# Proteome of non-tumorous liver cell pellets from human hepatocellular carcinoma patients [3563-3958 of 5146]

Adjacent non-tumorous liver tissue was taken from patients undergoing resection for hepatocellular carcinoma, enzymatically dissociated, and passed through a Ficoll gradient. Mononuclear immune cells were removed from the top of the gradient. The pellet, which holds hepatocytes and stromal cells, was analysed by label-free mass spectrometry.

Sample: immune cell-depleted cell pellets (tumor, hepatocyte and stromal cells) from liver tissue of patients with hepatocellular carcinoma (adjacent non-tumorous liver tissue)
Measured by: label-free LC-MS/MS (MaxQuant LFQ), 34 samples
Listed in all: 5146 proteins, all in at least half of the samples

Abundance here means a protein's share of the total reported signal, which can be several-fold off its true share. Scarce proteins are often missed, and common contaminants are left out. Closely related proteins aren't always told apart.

gene name,protein name,amount (ppm),detected in
CLTCL1,Clathrin heavy chain 2,6.5,28/34
PLEKHO2,Pleckstrin homology domain-containing family O member 2,6.5,33/34
WFS1,Wolframin,6.5,33/34
MSH2,DNA mismatch repair protein Msh2,6.5,31/34
MRPS28,Small ribosomal subunit protein bS1m,6.5,32/34
GATD1,Glutamine amidotransferase-like class 1 domain-containing protein 1,6.5,29/34
BCCIP,BRCA2 and CDKN1A-interacting protein,6.5,27/34
PRP4K,Serine/threonine-protein kinase PRP4 homolog,6.5,29/34
DPY30,Protein dpy-30 homolog,6.5,30/34
RNMT,mRNA cap guanine-N(7) methyltransferase,6.5,29/34
NCF2,Neutrophil cytosol factor 2,6.4,33/34
PPM1B,Protein phosphatase 1B,6.4,34/34
GIPC2,PDZ domain-containing protein GIPC2,6.4,29/34
NUDT2,Bis(5'-nucleosyl)-tetraphosphatase [asymmetrical],6.4,31/34
EHBP1,EH domain-binding protein 1,6.4,32/34
STING1,Stimulator of interferon genes protein,6.4,31/34
ZC3H7A,Zinc finger CCCH domain-containing protein 7A,6.4,22/34
UQCC2,Ubiquinol-cytochrome c reductase complex assembly factor 2,6.4,31/34
TMEM176B,Transmembrane protein 176B,6.4,24/34
ACSM1,"Acyl-coenzyme A synthetase ACSM1, mitochondrial",6.4,32/34
AHCTF1,Protein ELYS,6.4,26/34
UBXN1,UBX domain-containing protein 1,6.4,31/34
SSH3,Protein phosphatase Slingshot homolog 3,6.4,31/34
SH3GL1,Endophilin-A2,6.4,30/34
PPFIBP2,Liprin-beta-2,6.4,31/34
SERBP1,SERPINE1 mRNA-binding protein 1,6.4,29/34
FIBP,Acidic fibroblast growth factor intracellular-binding protein,6.4,27/34
BST1,ADP-ribosyl cyclase/cyclic ADP-ribose hydrolase 2,6.4,31/34
GZMK,Granzyme K,6.4,24/34
UBAC1,Ubiquitin-associated domain-containing protein 1,6.3,32/34
AHSP,Alpha-hemoglobin-stabilizing protein,6.3,31/34
RALGAPA2,Ral GTPase-activating protein subunit alpha-2,6.3,25/34
MRPL50,Large ribosomal subunit protein mL50,6.3,28/34
SRRM2,Serine/arginine repetitive matrix protein 2,6.3,23/34
METTL17,"Ribosome assembly protein METTL17, mitochondrial",6.3,22/34
MOCS1,Molybdenum cofactor biosynthesis protein 1,6.3,23/34
MTRES1,Mitochondrial transcription rescue factor 1,6.3,30/34
CHP1,Calcineurin B homologous protein 1,6.3,31/34
EPB41L3,Band 4.1-like protein 3,6.3,30/34
XPO4,Exportin-4,6.3,28/34
NPL,N-acetylneuraminate lyase,6.3,33/34
PROX1,Prospero homeobox protein 1,6.3,28/34
APOBEC3G,DNA dC->dU-editing enzyme APOBEC-3G,6.3,31/34
AGR2,Anterior gradient protein 2 homolog,6.3,22/34
DHX30,ATP-dependent RNA helicase DHX30,6.3,32/34
LPIN2,Phosphatidate phosphatase LPIN2,6.3,29/34
NUDCD1,NudC domain-containing protein 1,6.3,28/34
AQP11,Aquaporin-11,6.2,29/34
IKBKB,Inhibitor of nuclear factor kappa-B kinase subunit beta,6.2,30/34
HGH1,Protein HGH1 homolog,6.2,29/34
MRPL20,Large ribosomal subunit protein bL20m,6.2,33/34
PSMG4,Proteasome assembly chaperone 4,6.2,19/34
RBM10,RNA-binding protein 10,6.2,33/34
CYP39A1,24-hydroxycholesterol 7-alpha-hydroxylase,6.2,27/34
HNF4A,Hepatocyte nuclear factor 4-alpha,6.2,29/34
WDR36,WD repeat-containing protein 36,6.2,31/34
TIMM21,Mitochondrial import inner membrane translocase subunit Tim21,6.2,29/34
HSDL1,Inactive hydroxysteroid dehydrogenase-like protein 1,6.2,29/34
INTS13,Integrator complex subunit 13,6.2,25/34
ELMO2,Engulfment and cell motility protein 2,6.2,29/34
LMOD1,Leiomodin-1,6.2,26/34
PLEKHA7,Pleckstrin homology domain-containing family A member 7,6.2,26/34
CBX1,Chromobox protein homolog 1,6.2,29/34
CNOT9,CCR4-NOT transcription complex subunit 9,6.2,30/34
TLCD4,TLC domain-containing protein 4,6.2,26/34
F7,Coagulation factor VII,6.2,30/34
CRELD2,Protein disulfide isomerase CRELD2,6.1,33/34
COG7,Conserved oligomeric Golgi complex subunit 7,6.1,29/34
DHRSX,Polyprenol dehydrogenase,6.1,32/34
THOC3,THO complex subunit 3,6.1,26/34
PARS2,"Probable proline--tRNA ligase, mitochondrial",6.1,33/34
HECTD1,E3 ubiquitin-protein ligase HECTD1,6.1,30/34
PPP1CC,Serine/threonine-protein phosphatase PP1-gamma catalytic subunit,6.1,33/34
CLASP1,CLIP-associating protein 1,6.1,30/34
DAB2,Disabled homolog 2,6.1,32/34
RBX1,E3 ubiquitin-protein ligase RBX1,6,25/34
SLC25A44,Solute carrier family 25 member 44,6,29/34
EXOSC4,Exosome complex component RRP41,6,32/34
AAAS,Aladin,6,31/34
RBCK1,RanBP-type and C3HC4-type zinc finger-containing protein 1,6,27/34
TRIP11,Thyroid receptor-interacting protein 11,6,27/34
PWP1,Periodic tryptophan protein 1 homolog,6,32/34
TOMM6,Mitochondrial import receptor subunit TOM6 homolog,6,30/34
GGA1,ADP-ribosylation factor-binding protein GGA1,6,27/34
ANGPTL3,Angiopoietin-related protein 3,6,31/34
CPSF3,Cleavage and polyadenylation specificity factor subunit 3,6,33/34
SLC44A2,Choline transporter-like protein 2,6,27/34
PARVG,Gamma-parvin,6,30/34
GIMAP8,GTPase IMAP family member 8,6,33/34
PRPF38A,Pre-mRNA-splicing factor 38A,6,25/34
ADGRE5,Adhesion G protein-coupled receptor E5,6,33/34
MIEN1,Migration and invasion enhancer 1,6,30/34
OXNAD1,Oxidoreductase NAD-binding domain-containing protein 1,6,31/34
TCEA1,Transcription elongation factor A protein 1,6,30/34
MCM6,DNA replication licensing factor MCM6,5.9,32/34
TDO2,"Tryptophan 2,3-dioxygenase",5.9,30/34
PEX26,Peroxisome assembly protein 26,5.9,24/34
TBK1,Serine/threonine-protein kinase TBK1,5.9,29/34
POGLUT3,Protein O-glucosyltransferase 3,5.9,29/34
CGN,Cingulin,5.9,33/34
PTK2B,Protein-tyrosine kinase 2-beta,5.9,30/34
UBLCP1,Ubiquitin-like domain-containing CTD phosphatase 1,5.9,30/34
CHCHD5,Coiled-coil-helix-coiled-coil-helix domain-containing protein 5,5.9,27/34
RBM22,Pre-mRNA-splicing factor RBM22,5.9,28/34
CARD19,Caspase recruitment domain-containing protein 19,5.9,32/34
SNRPC,U1 small nuclear ribonucleoprotein C,5.8,27/34
BABAM2,BRISC and BRCA1-A complex member 2,5.8,25/34
RAB29,Ras-related protein Rab-7L1,5.8,27/34
B4GALT1,"Beta-1,4-galactosyltransferase 1",5.8,29/34
OIT3,Oncoprotein-induced transcript 3 protein,5.8,28/34
NECTIN2,Nectin-2,5.8,28/34
BACC1,BPTF-associated chromatin complex component 1,5.8,25/34
UTP6,U3 small nucleolar RNA-associated protein 6 homolog,5.8,28/34
ACTL6A,Actin-like protein 6A,5.8,30/34
MRPS14,Small ribosomal subunit protein uS14m,5.8,30/34
DNAJC5,DnaJ homolog subfamily C member 5,5.8,24/34
NEU1,Sialidase-1,5.8,31/34
DFFA,DNA fragmentation factor subunit alpha,5.8,32/34
PSTPIP2,Proline-serine-threonine phosphatase-interacting protein 2,5.8,30/34
GSK3A,Glycogen synthase kinase-3 alpha,5.7,23/34
ANKRD28,Serine/threonine-protein phosphatase 6 regulatory ankyrin repeat subunit A,5.7,30/34
SUGP2,SURP and G-patch domain-containing protein 2,5.7,24/34
ACTR1B,Beta-centractin,5.7,30/34
RHCE/RHD,Blood group Rh(CE) polypeptide,5.7,31/34
FAF1,FAS-associated factor 1,5.7,23/34
SELENOI,Ethanolaminephosphotransferase 1,5.7,30/34
VPS39,Vam6/Vps39-like protein,5.7,28/34
RBBP5,Retinoblastoma-binding protein 5,5.7,33/34
ALG1,Chitobiosyldiphosphodolichol beta-mannosyltransferase,5.7,29/34
PFN2,Profilin-2,5.7,31/34
CPSF2,Cleavage and polyadenylation specificity factor subunit 2,5.7,31/34
SF1,Splicing factor 1,5.7,26/34
NOL11,Nucleolar protein 11,5.6,26/34
GOSR1,Golgi SNAP receptor complex member 1,5.6,32/34
NUP50,Nuclear pore complex protein Nup50,5.6,27/34
PRKCD,Protein kinase C delta type,5.6,30/34
IFT25,Intraflagellar transport protein 25 homolog,5.6,29/34
COG2,Conserved oligomeric Golgi complex subunit 2,5.6,30/34
MRPS12,Small ribosomal subunit protein uS12m,5.6,30/34
ITSN1,Intersectin-1,5.6,25/34
SCAMP2,Secretory carrier-associated membrane protein 2,5.6,26/34
CHCHD6,MICOS complex subunit MIC25,5.6,27/34
TOE1,Target of EGR1 protein 1,5.6,22/34
PEX11A,Peroxisomal membrane protein 11A,5.6,25/34
G3BP2,Ras GTPase-activating protein-binding protein 2,5.6,25/34
GPD1L,Glycerol-3-phosphate dehydrogenase 1-like protein,5.6,24/34
WASHC2A,WASH complex subunit 2A,5.6,24/34
SWAP70,Switch-associated protein 70,5.6,33/34
STMN1,Stathmin,5.6,30/34
EPDR1,Mammalian ependymin-related protein 1,5.6,31/34
MFN1,Mitofusin-1,5.6,30/34
SART1,U4/U6.U5 tri-snRNP-associated protein 1,5.6,24/34
POGLUT1,Protein O-glucosyltransferase 1,5.6,29/34
UBE2G2,Ubiquitin-conjugating enzyme E2 G2,5.5,29/34
CAPN7,Calpain-7,5.5,29/34
NOL9,Polynucleotide 5'-hydroxyl-kinase NOL9,5.5,30/34
TRAF6,TNF receptor-associated factor 6,5.5,32/34
FEN1,Flap endonuclease 1,5.5,31/34
FBLL1,RNA 2'-O-methyltransferase FBLL1,5.5,27/34
RPL7L1,Ribosomal protein uL30-like,5.5,31/34
YTHDC2,3'-5' RNA helicase YTHDC2,5.5,29/34
EFL1,Elongation factor-like GTPase 1,5.5,29/34
DOCK1,Dedicator of cytokinesis protein 1,5.5,29/34
SMARCE1,SWI/SNF-related matrix-associated actin-dependent regulator of chromatin subfamily E member 1,5.5,33/34
ELOVL5,Very long chain fatty acid elongase 5,5.5,31/34
IGKV1-5,Immunoglobulin kappa variable 1-5,5.5,26/34
AGPAT1,1-acyl-sn-glycerol-3-phosphate acyltransferase alpha,5.5,27/34
ARRB2,Beta-arrestin-2,5.4,28/34
HAT1,Histone acetyltransferase type B catalytic subunit,5.4,25/34
PTMA,Prothymosin alpha,5.4,20/34
GET4,Golgi to ER traffic protein 4 homolog,5.4,31/34
LIMD1,LIM domain-containing protein 1,5.4,29/34
MRPS17,Small ribosomal subunit protein uS17m,5.4,30/34
VAMP8,Vesicle-associated membrane protein 8,5.4,26/34
PALLD,Palladin,5.4,32/34
GAS2,Growth arrest-specific protein 2,5.4,21/34
PAPSS1,Bifunctional 3'-phosphoadenosine 5'-phosphosulfate synthase 1,5.4,29/34
PDK3,"[Pyruvate dehydrogenase (acetyl-transferring)] kinase isozyme 3, mitochondrial",5.4,25/34
KDM1A,Lysine-specific histone demethylase 1A,5.4,29/34
GBP5,Guanylate-binding protein 5,5.4,29/34
SH3BP1,SH3 domain-binding protein 1,5.4,27/34
GRIPAP1,GRIP1-associated protein 1,5.4,27/34
TRIP12,E3 ubiquitin-protein ligase TRIP12,5.4,34/34
PLVAP,Plasmalemma vesicle-associated protein,5.4,31/34
RPS6KA1,Ribosomal protein S6 kinase alpha-1,5.4,29/34
MRPL53,Large ribosomal subunit protein mL53,5.4,29/34
CSTF1,Cleavage stimulation factor subunit 1,5.3,32/34
ARHGEF7,Rho guanine nucleotide exchange factor 7,5.3,32/34
XAB2,Pre-mRNA-splicing factor SYF1,5.3,31/34
MTMR12,Myotubularin-related protein 12,5.3,33/34
VPS4A,Vacuolar protein sorting-associated protein 4A,5.3,26/34
TRAPPC2L,Trafficking protein particle complex subunit 2-like protein,5.3,25/34
ECSIT,"Evolutionarily conserved signaling intermediate in Toll pathway, mitochondrial",5.3,27/34
PPP1R12A,Protein phosphatase 1 regulatory subunit 12A,5.3,29/34
MARCKS,Myristoylated alanine-rich C-kinase substrate,5.3,19/34
MRPS6,Small ribosomal subunit protein bS6m,5.3,32/34
BIRC6,Dual E2 ubiquitin-conjugating enzyme/E3 ubiquitin-protein ligase BIRC6,5.3,30/34
ATP6V0C,V-type proton ATPase 16 kDa proteolipid subunit c,5.2,27/34
CHST4,Carbohydrate sulfotransferase 4,5.2,24/34
ARHGAP45,Rho GTPase-activating protein 45,5.2,31/34
DNAJC7,DnaJ homolog subfamily C member 7,5.2,30/34
ARHGAP4,Rho GTPase-activating protein 4,5.2,28/34
CHCHD2/CHCHD2P9,Coiled-coil-helix-coiled-coil-helix domain-containing protein 2,5.2,26/34
STRN,Striatin,5.2,29/34
MDN1,Midasin,5.2,28/34
IGHV1-69,Immunoglobulin heavy variable 1-69,5.2,24/34
CDC73,Parafibromin,5.2,28/34
ENAH,Protein enabled homolog,5.2,28/34
DBN1,Drebrin,5.2,29/34
EXOSC10,Exosome complex component 10,5.2,28/34
ZNFX1,NFX1-type zinc finger-containing protein 1,5.2,29/34
MIOS,GATOR2 complex protein MIOS,5.2,29/34
MKKS,Alternative protein MKKS,5.2,19/34
CFHR2,Complement factor H-related protein 2,5.2,26/34
TIMM10B,Mitochondrial import inner membrane translocase subunit Tim10 B,5.2,32/34
MRRF,"Ribosome-recycling factor, mitochondrial",5.2,25/34
ARHGEF6,Rho guanine nucleotide exchange factor 6,5.2,32/34
MYO5B,Unconventional myosin-Vb,5.2,34/34
PPM1G,Protein phosphatase 1G,5.2,30/34
GBP2,Guanylate-binding protein 2,5.2,28/34
NUP37,Nucleoporin Nup37,5.2,27/34
LAMB1,Laminin subunit beta-1,5.1,33/34
MTMR6,"Phosphatidylinositol-3,5-bisphosphate 3-phosphatase MTMR6",5.1,29/34
RENBP,N-acylglucosamine 2-epimerase,5.1,32/34
CASP4,Caspase-4,5.1,26/34
SUSD2,Sushi domain-containing protein 2,5.1,33/34
ERLEC1,Endoplasmic reticulum lectin 1,5.1,31/34
WDR37,WD repeat-containing protein 37,5.1,27/34
UTP15,U3 small nucleolar RNA-associated protein 15 homolog,5.1,31/34
FNBP1L,Formin-binding protein 1-like,5.1,27/34
HBZ,Hemoglobin subunit zeta,5.1,33/34
TRIM56,E3 ubiquitin-protein ligase TRIM56,5.1,30/34
CLCN7,H(+)/Cl(-) exchange transporter 7,5.1,27/34
SLC44A1,Choline transporter-like protein 1,5.1,30/34
ALG8,"Dolichyl pyrophosphate Glc1Man9GlcNAc2 alpha-1,3-glucosyltransferase",5.1,28/34
NDUFAF6,"NADH dehydrogenase (ubiquinone) complex I, assembly factor 6",5.1,33/34
FHL3,Four and a half LIM domains protein 3,5.1,31/34
STX17,Syntaxin-17,5.1,31/34
CAP2,Adenylyl cyclase-associated protein 2,5.1,30/34
STAU1,Double-stranded RNA-binding protein Staufen homolog 1,5.1,30/34
DCTN6,Dynactin subunit 6,5.1,23/34
MZB1,Marginal zone B- and B1-cell-specific protein,5.1,28/34
CEMIP2,Cell surface hyaluronidase CEMIP2,5,32/34
LRRFIP1,Leucine-rich repeat flightless-interacting protein 1,5,28/34
TRAPPC1,Trafficking protein particle complex subunit 1,5,28/34
WNK1,Serine/threonine-protein kinase WNK1,5,31/34
ACOT4,Peroxisomal succinyl-coenzyme A thioesterase,5,32/34
SRSF11,Serine/arginine-rich splicing factor 11,5,29/34
NUP214,Nuclear pore complex protein Nup214,5,30/34
FKBP9,Peptidyl-prolyl cis-trans isomerase FKBP9,5,28/34
SMARCD1,SWI/SNF-related matrix-associated actin-dependent regulator of chromatin subfamily D member 1,5,23/34
MRPL10,Large ribosomal subunit protein uL10m,5,28/34
TNKS1BP1,182 kDa tankyrase-1-binding protein,5,28/34
PDP1,"[Pyruvate dehydrogenase [acetyl-transferring]]-phosphatase 1, mitochondrial",5,30/34
BASP1,Brain acid soluble protein 1,5,21/34
SRD5A1,3-oxo-5-alpha-steroid 4-dehydrogenase 1,5,28/34
WASHC3,WASH complex subunit 3,5,26/34
MRPS15,Small ribosomal subunit protein uS15m,5,28/34
URM1,Ubiquitin-related modifier 1,5,28/34
TSPAN9,Tetraspanin-9,5,27/34
PFDN6,Prefoldin subunit 6,5,31/34
LAS1L,Ribosomal biogenesis protein LAS1L,5,30/34
MRPS11,Small ribosomal subunit protein uS11m,5,25/34
RNF114,E3 ubiquitin-protein ligase RNF114,5,28/34
NDUFAF1,"Complex I intermediate-associated protein 30, mitochondrial",5,26/34
MRPL41,Large ribosomal subunit protein mL41,5,25/34
GOPC,Golgi-associated PDZ and coiled-coil motif-containing protein,5,30/34
ZC3H15,Zinc finger CCCH domain-containing protein 15,5,28/34
HECTD3,E3 ubiquitin-protein ligase HECTD3,5,26/34
DGAT1,Diacylglycerol O-acyltransferase 1,5,25/34
NUP88,Nuclear pore complex protein Nup88,5,31/34
WARS2,"Tryptophan--tRNA ligase, mitochondrial",4.9,28/34
BOLA3,BolA-like protein 3,4.9,33/34
TIGAR,"Fructose-2,6-bisphosphatase TIGAR",4.9,26/34
BNIP1,Vesicle transport protein SEC20,4.9,23/34
ETNK2,Ethanolamine kinase 2,4.9,28/34
ATP5MC3/ATP5MC1/ATP5MC2,"ATP synthase F(0) complex subunit C3, mitochondrial",4.9,27/34
TFCP2,Alpha-globin transcription factor CP2,4.9,26/34
TOMM5,Mitochondrial import receptor subunit TOM5 homolog,4.9,25/34
NCF1,Neutrophil cytosol factor 1,4.9,34/34
HPN,Serine protease hepsin,4.9,29/34
IYD,Iodotyrosine deiodinase 1,4.9,28/34
TMEM82,Transmembrane protein 82,4.9,27/34
GLTP,Glycolipid transfer protein,4.9,33/34
GCK,Hexokinase-4,4.9,28/34
TIMM23/TIMM23B,Mitochondrial import inner membrane translocase subunit Tim23,4.9,33/34
ENDOD1,Endonuclease domain-containing 1 protein,4.9,28/34
PDCD5,Programmed cell death protein 5,4.9,25/34
NYNRIN,Protein NYNRIN,4.9,24/34
CEACAM6,Cell adhesion molecule CEACAM6,4.9,27/34
IGFBP1,Insulin-like growth factor-binding protein 1,4.9,24/34
PGP,Glycerol-3-phosphate phosphatase,4.9,28/34
PSME4,Proteasome activator complex subunit 4,4.9,24/34
FUS,RNA-binding protein FUS,4.9,26/34
LRMDA,Leucine-rich melanocyte differentiation-associated protein,4.8,29/34
TMEM167A,Protein kish-A,4.8,31/34
SELENOT,Thioredoxin reductase-like selenoprotein T,4.8,26/34
GTPBP1,GTP-binding protein 1,4.8,32/34
ERC1,ELKS/Rab6-interacting/CAST family member 1,4.8,26/34
EI24,Etoposide-induced protein 2.4 homolog,4.8,26/34
UBAP2L,Ubiquitin-associated protein 2-like,4.8,32/34
MRPS10,Small ribosomal subunit protein uS10m,4.8,27/34
INTS4,Integrator complex subunit 4,4.8,33/34
WDR81,WD repeat-containing protein 81,4.8,31/34
DDRGK1,DDRGK domain-containing protein 1,4.8,27/34
NPNT,Nephronectin,4.8,25/34
PCM1,Pericentriolar material 1 protein,4.8,33/34
SLC22A9,Organic anion transporter 7,4.8,27/34
SFXN4,Sideroflexin-4,4.8,31/34
GOLT1B,Vesicle transport protein GOT1B,4.8,29/34
KLC1,Kinesin light chain 1,4.8,30/34
IGHV4-28,Immunoglobulin heavy variable 4-28,4.8,23/34
GTPBP10,GTP-binding protein 10,4.8,33/34
EMC3,ER membrane protein complex subunit 3,4.8,29/34
DNAJC1,DnaJ homolog subfamily C member 1,4.7,32/34
MRPL2,Large ribosomal subunit protein uL2m,4.7,28/34
SNAPIN,SNARE-associated protein Snapin,4.7,27/34
CTIF,CBP80/20-dependent translation initiation factor,4.7,23/34
CRYZL1,Quinone oxidoreductase-like protein 1,4.7,21/34
ZNF512,Zinc finger protein 512,4.7,30/34
PODN,Podocan,4.7,29/34
ASCC1,Activating signal cointegrator 1 complex subunit 1,4.7,27/34
CWC22,Pre-mRNA-splicing factor CWC22 homolog,4.7,25/34
NGEF,Ephexin-1,4.7,28/34
COG1,Conserved oligomeric Golgi complex subunit 1,4.7,28/34
TAMM41,"Phosphatidate cytidylyltransferase, mitochondrial",4.7,30/34
PDK4,"[Pyruvate dehydrogenase (acetyl-transferring)] kinase isozyme 4, mitochondrial",4.7,28/34
IGKV2-24/IGKV2D-24,Immunoglobulin kappa variable 2-24,4.7,27/34
MRPL16,Large ribosomal subunit protein uL16m,4.7,27/34
UQCC1,Ubiquinol-cytochrome c reductase complex assembly factor 1,4.7,28/34
RPL26L1,Ribosomal protein uL24-like,4.7,30/34
ITPR3,"Inositol 1,4,5-trisphosphate-gated calcium channel ITPR3",4.6,25/34
PRKAA2,5'-AMP-activated protein kinase catalytic subunit alpha-2,4.6,29/34
REXO2,"Oligoribonuclease, mitochondrial",4.6,24/34
HEATR5A,HEAT repeat-containing protein 5A,4.6,27/34
MAP3K20,Mitogen-activated protein kinase kinase kinase 20,4.6,28/34
ITGAL,Integrin alpha-L,4.6,34/34
PEX14,Peroxisomal membrane protein PEX14,4.6,29/34
MBLAC2,Acyl-coenzyme A thioesterase MBLAC2,4.6,30/34
TUT7,Terminal uridylyltransferase 7,4.6,26/34
TCAF1,TRPM8 channel-associated factor 1,4.6,28/34
IRF6,Interferon regulatory factor 6,4.6,29/34
TPRKB,EKC/KEOPS complex subunit TPRKB,4.6,29/34
PUM3,Pumilio homolog 3,4.6,27/34
CCDC6,Coiled-coil domain-containing protein 6,4.6,25/34
FOCAD,Focadhesin,4.6,30/34
PPP4R1,Serine/threonine-protein phosphatase 4 regulatory subunit 1,4.6,31/34
ARHGEF2,Rho guanine nucleotide exchange factor 2,4.6,33/34
LCP2,Lymphocyte cytosolic protein 2,4.6,24/34
SRXN1,Sulfiredoxin-1,4.6,27/34
CD68,Macrosialin,4.6,23/34
PDPK1/PDPK2P,3-phosphoinositide-dependent protein kinase 1,4.5,28/34
VPS8,Vacuolar protein sorting-associated protein 8 homolog,4.5,30/34
IGLV3-25/IGLV3-27,Immunoglobulin lambda variable 3-25,4.5,29/34
ORC5,Origin recognition complex subunit 5,4.5,26/34
GATB,"Glutamyl-tRNA(Gln) amidotransferase subunit B, mitochondrial",4.5,29/34
HEATR5B,HEAT repeat-containing protein 5B,4.5,26/34
EIF4E2,Eukaryotic translation initiation factor 4E type 2,4.5,28/34
ARHGEF5,Rho guanine nucleotide exchange factor 5,4.5,23/34
F11,Coagulation factor XI,4.5,27/34
NOS3,Nitric oxide synthase 3,4.5,32/34
DCK,Deoxycytidine kinase,4.5,26/34
HMGB3,High mobility group protein B3,4.5,25/34
FOXK1,Forkhead box protein K1,4.5,28/34
SEPTIN1,Septin-1,4.5,33/34
FASTKD2,"FAST kinase domain-containing protein 2, mitochondrial",4.5,25/34
MTIF3,"Translation initiation factor IF-3, mitochondrial",4.5,31/34
UGT3A1,UDP-glucuronosyltransferase 3A1,4.5,30/34
AP1G2,AP-1 complex subunit gamma-like 2,4.5,29/34
PLEKHA6,Pleckstrin homology domain-containing family A member 6,4.5,21/34
ABCA2,ATP-binding cassette sub-family A member 2,4.5,22/34
FGL2,Fibroleukin,4.4,27/34
SORL1,Sortilin-related receptor,4.4,32/34
TTC7B,Tetratricopeptide repeat protein 7B,4.4,32/34
ANK3,Ankyrin-3,4.4,24/34
NUDT7,Peroxisomal coenzyme A diphosphatase NUDT7,4.4,31/34
PSMG1,Proteasome assembly chaperone 1,4.4,23/34
RARRES2,Retinoic acid receptor responder protein 2,4.4,30/34
ZBTB8OS,Protein archease,4.4,29/34
PPP4C,Serine/threonine-protein phosphatase 4 catalytic subunit,4.4,28/34
KDELR2,ER lumen protein-retaining receptor 2,4.4,19/34
DTNB,Dystrobrevin beta,4.4,19/34
NMRAL1,NmrA-like family domain-containing protein 1,4.4,28/34
ITGA2B,Integrin alpha-IIb,4.4,30/34
PKP4,Plakophilin-4,4.4,25/34
RRP1,Ribosomal RNA processing protein 1 homolog A,4.4,30/34
NELFB,Negative elongation factor B,4.4,31/34
KCNAB2,Voltage-gated potassium channel subunit beta-2,4.4,33/34
IPO8,Importin-8,4.4,27/34
TRADD,Tumor necrosis factor receptor type 1-associated DEATH domain protein,4.4,23/34
LRRC57,Leucine-rich repeat-containing protein 57,4.4,31/34
TBC1D13,TBC1 domain family member 13,4.4,31/34
NADSYN1,Glutamine-dependent NAD(+) synthetase,4.3,25/34
SLC4A1AP,Kanadaptin,4.3,31/34
EFR3A,Protein EFR3 homolog A,4.3,33/34
SVIL,Supervillin,4.3,32/34